**Mus musculus tRNA endonuclease ANKZF1 (Ankzf1)**

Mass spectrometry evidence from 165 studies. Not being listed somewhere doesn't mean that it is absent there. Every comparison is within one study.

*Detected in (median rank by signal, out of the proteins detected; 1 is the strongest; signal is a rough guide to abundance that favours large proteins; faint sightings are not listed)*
- peritoneal fluid: rank 90 of 160 (1 study)
- back skin: rank 770 of 3600 (1 study)
- Th17 cells: rank 1300 of 6000 (1 study)
- cardiac outflow tract: rank 1400 of 6200 (1 study)
- adipose tissue: rank 1500 of 6500 (1 study)
- Hepa 1-6 cells: rank 1900 of 7800 (1 study)
- E0771 cells: rank 1700 of 6000 (1 study)
- induced regulatory T cells: rank 1800 of 3800 (1 study)
- BMA3.1A7 cells: rank 2300 of 5500 (1 study)
- naive CD4+ T cells: rank 2100 of 4500 (1 study)
- intestinal crypts: rank 2000 of 4100 (1 study)
- blood myeloid cells: rank 2600 of 6000 (1 study)
- Th2 cells: rank 2800 of 7200 (2 studies, 2800 to 2900)
- spinal cord macrophages: rank 3100 of 8400 (1 study)
- testis: rank 3100 of 8400 (3 studies, 3000 to 5000)
- activated CD4+ T cells: rank 2400 of 4800 (1 study)
- cytotoxic T cells: rank 2900 of 6800 (3 studies, 2600 to 4500)
- calvarial osteoblasts: rank 2400 of 4800 (1 study)
- lymph node T cells: rank 2900 of 7000 (1 study)
- mini-oocytes: rank 2800 of 6000 (1 study)
- ML-1 cells: rank 3000 of 7000 (1 study)
- colon: rank 3500 of 8800 (3 studies, 3000 to 5300)
- IMG microglial cells: rank 3300 of 7700 (2 studies, 3000 to 3500)
- MIN6 cells: rank 3600 of 8300 (1 study)
- primary myoblasts: rank 3100 of 6000 (1 study)
- spermatogonia: rank 3100 of 5900 (2 studies, 2000 to 4100)
- B cells: rank 3400 of 7000 (2 studies, 2300 to 4400)
- embryo: rank 3100 of 5700 (1 study)
- RAW264.7 cells: rank 3100 of 5700 (2 studies, 3100 to 3200)
- MH22a cells: rank 3400 of 6300 (1 study)
- γδT17 cells: rank 3300 of 6100 (1 study)
- B16-F10 cells: rank 3700 of 7400 (1 study)
- podocytes: rank 3700 of 7400 (1 study)
- glomeruli: rank 4300 of 9700 (1 study)
- bone marrow neutrophils: rank 2900 of 4200 (1 study)
- blood progenitor cells: rank 4000 of 8300 (1 study)
- muscle stem cells: rank 3700 of 6900 (1 study)
- immortalized bone marrow-derived macrophages: rank 3400 of 5700 (2 studies, 3200 to 3500)
- mIMCD3 cells: rank 3300 of 5400 (1 study)
- NIH-3T3 cells: rank 3700 of 6800 (1 study)
- neocortex: rank 3200 of 5100 (1 study)
- T cells: rank 3900 of 7400 (1 study)
- liver: rank 3600 of 6300 (32 studies, middle half 3200 to 4200)
- C2C12 cells: rank 3800 of 7200 (1 study)
- ileum: rank 3700 of 6100 (1 study)
- microglia: rank 4100 of 7400 (3 studies, 3600 to 5100)
- BV-2 cells: rank 4000 of 7100 (2 studies, 3300 to 4800)
- activated B cells: rank 4200 of 7800 (2 studies, 4000 to 4500)
- bone marrow-derived macrophages: rank 4300 of 7800 (3 studies, 3200 to 4300)
- kidney glomerulus: rank 4500 of 8800 (1 study)
- pancreas: rank 4200 of 7400 (2 studies, 3800 to 4600)
- CD8+ T cells: rank 4000 of 6900 (7 studies, 3200 to 4900)
- head: rank 3700 of 5800 (1 study)
- heart: rank 3800 of 6000 (3 studies, 1400 to 4500)
- intestine: rank 4300 of 7800 (2 studies, 4000 to 4600)
- CGR8 cells: rank 3800 of 6000 (1 study)
- lung fibroblasts: rank 4100 of 7100 (1 study)
- embryonic stem cells: rank 3700 of 5700 (14 studies, middle half 3200 to 4300)
- pancreatic cancer organoids: rank 3600 of 5100 (1 study)
- colon epithelial cells: rank 4200 of 7300 (2 studies, 4200 to 4300)
- neuroblastoma tumor: rank 4500 of 8200 (2 studies, 2600 to 6500)
- mast cells: rank 4100 of 6600 (1 study)
- hepatoma cells: rank 4700 of 8600 (1 study)
- hematopoietic progenitor cells: rank 4100 of 6600 (1 study)
- macrophages: rank 3800 of 5500 (2 studies, 3700 to 3900)
- fibroblasts: rank 4600 of 7900 (1 study)
- J774A.1 cells: rank 4000 of 5900 (1 study)
- distal colon: rank 4000 of 6000 (1 study)
- proximal colon: rank 4000 of 5900 (1 study)
- peritoneal macrophages: rank 4300 of 6800 (1 study)
- somites: rank 4500 of 7500 (1 study)
- spleen: rank 4800 of 8300 (3 studies, 2400 to 5800)
- CD4+ T cells: rank 4300 of 6600 (2 studies, 3700 to 4900)
- brown adipose tissue: rank 4500 of 7000 (2 studies, 3400 to 5500)
- lung: rank 5100 of 8800 (4 studies, 3500 to 5800)
- paw skin: rank 4600 of 6900 (2 studies, 4100 to 5000)
- pluripotent stem cells: rank 4600 of 7000 (1 study)
- embryonic fibroblasts: rank 4600 of 6800 (6 studies, 4000 to 5300)
- spermatocytes: rank 4700 of 7000 (1 study)
- hepatocytes: rank 5000 of 7700 (2 studies, 4600 to 5400)
- hippocampal neurons: rank 5100 of 8000 (1 study)
- posterior presomitic mesoderm: rank 4900 of 7400 (1 study)
- thymus: rank 5200 of 8000 (1 study)
- anterior presomitic mesoderm: rank 5100 of 7500 (1 study)
- ovary: rank 5200 of 7900 (1 study)
- visceral adipose tissue: rank 5500 of 8700 (1 study)
- subcutaneous adipose tissue: rank 5500 of 8700 (1 study)
- spinal cord stem cell cultures: rank 5200 of 7700 (1 study)
- brain endothelial cells: rank 5000 of 7200 (1 study)
- kidney: rank 5600 of 8200 (3 studies, 3900 to 6000)
- cortical neurons: rank 5900 of 8600 (1 study)
- brain: rank 7300 of 11000 (1 study)

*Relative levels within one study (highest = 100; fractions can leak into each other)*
- liver 100, kidney 58, brain 34
- fractions of 4T1 cells: motile vesicles 100, large extracellular vesicles 17, small extracellular vesicles 10, 2800 g pellet 8, down to blebbisomes 7

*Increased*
- TLR9 ligand added vs none, in wild-type B cells stimulated with anti-IgM and anti-CD40, in splenic CD23+ B cells from mice, purified and stimulated in vitro: 1.4x (n=4)
- TLR9 ligand added vs none, in Rock1 knockout B cells stimulated with anti-IgM and anti-CD40, in splenic CD23+ B cells from mice, purified and stimulated in vitro: 1.4x (n=4)
- anti-CD40 + IL-4 (40 h) vs naive, in B cells purified from lymph nodes of adult C57BL/6 mice: 1.7x (n=3)
- anti-IgM + anti-CD40 (40 h) vs naive, in B cells purified from lymph nodes of adult C57BL/6 mice: 1.7x (n=3)
- anti-IgM + anti-CD40 + IL-4 (40 h) vs naive, in B cells purified from lymph nodes of adult C57BL/6 mice: 1.9x (n=3)
- anti-IgM + IL-4 (40 h) vs naive, in B cells purified from lymph nodes of adult C57BL/6 mice: 2.1x (n=3)
- DSS colitis day 80 vs healthy, in decellularized extracellular matrix of colon from mice: 2.6x (n=5)
- serum/LIF steady state vs 2iL ground state, in mouse E14Tg2a embryonic stem cells: 1.9x (n=3)
- day 4 neutrophils vs day 0 progenitors, control cells, in neutrophils differentiated from mouse Hoxb8 cells for 4 days vs mouse Hoxb8 cell-derived progenitors, before differentiation: 1.6x (n=3)
- differentiated enterocyte-like state (Wnt inhibition with IWP-2) vs crypt-like state (Wnt stimulation with CHIR99021), in mini-gut organoids grown from mouse Lgr5+ intestinal stem cells in Matrigel: 1.6x (n=3)
- differentiated (Wnt inhibition, IWP-2) vs crypt-like (Wnt stimulation, CHIR99021), in mini-gut organoids grown in Matrigel from mouse Lgr5+ intestinal stem cells: 1.6x (n=3)
- valinomycin vs vehicle, in mouse NIH-3T3 fibroblasts: quantified only in Valinomycin (n=3)

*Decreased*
- FOXO inhibitor vs none, both with L-carnitine under mTOR inhibitor for 5 days, in single pre-implantation mouse embryos: 2.2x (n=5)
- Zbed6 knockout vs wild type, in C2C12 mouse myoblast cells: 1.5x
- CYLD-deficient vs wild-type, day 3 of reprogramming, in mouse embryonic fibroblasts and early iPSC colonies during reprogramming with Yamanaka factors: 1.9x (n=3)
- CYLD-deficient vs wild-type, day 4 of reprogramming, in mouse embryonic fibroblasts and early iPSC colonies during reprogramming with Yamanaka factors: 2.2x (n=3)
- 2i + LIF medium vs serum + LIF medium, in 46C mouse embryonic stem cells: 1.5x (n=2)
- Pkp2 conditional knockout vs control, in right ventricle of mice: 1.5x (n=5)
- early diplotene vs late pachytene spermatocytes, in sorted male germ cells from mouse testis: 2.2x (n=3)

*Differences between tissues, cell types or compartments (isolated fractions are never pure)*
- MoVes vs small EVs, in extracellular vesicles from mouse 4T1 breast cancer cells: 7.5x higher (n=3)
- MoVes vs large EVs, in extracellular vesicles from mouse 4T1 breast cancer cells: 3.6x higher (n=3)
- liver vs brain, in Mus musculus: 2.9x higher (n=2)

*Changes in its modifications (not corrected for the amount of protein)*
- S385 phosphorylation (Q80UU1): HBSS starvation (1 h) vs fed DMEM, in ULK1-re-expressing cells, in ULK1/ULK2 double knockout mouse embryonic fibroblasts: 2.3x higher (n=5)
- S385 phosphorylation (Q80UU1): 32 °C vs 37 °C, both in 350 mOsm/l medium, in quiescent primary lung fibroblasts from mice, grown to confluence in culture: 1.4x higher (n=2)
- S427 phosphorylation (Q80UU1): 72 h of epiblast-like cell induction vs untreated, in mouse embryonic stem cells (E14TG2a) differentiated towards epiblast-like cells: 2x higher (n=4)
- S427 and/or S429 and/or S435 phosphorylation (Q80UU1): Ybx1 shRNA knockdown vs non-targeting shRNA, in mouse Ba/F3 pro-B cells expressing JAK2 V617F: 2x lower (n=4)
- S429 phosphorylation (Q80UU1): 72 h of epiblast-like cell induction vs untreated, in mouse embryonic stem cells (E14TG2a) differentiated towards epiblast-like cells: 2x higher (n=4)
- S435 phosphorylation (Q80UU1): 72 h of epiblast-like cell induction vs untreated, in mouse embryonic stem cells (E14TG2a) differentiated towards epiblast-like cells: 2x higher (n=4)
- S86 phosphorylation (Q80UU1): 32 °C vs 37 °C, both in 350 mOsm/l medium, in quiescent primary lung fibroblasts from mice, grown to confluence in culture: 1.6x higher (n=2)